PX domain-containing protein (A0A3B5ZV97) in Triticum aestivum

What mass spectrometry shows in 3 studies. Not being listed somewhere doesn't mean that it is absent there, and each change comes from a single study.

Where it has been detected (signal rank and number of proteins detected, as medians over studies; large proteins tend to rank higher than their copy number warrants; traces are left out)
  wheat flour	#1200 of 1900 (1 study)
  root	#2200 of 6100 (1 study)
  leaf	#2700 of 4100 (1 study)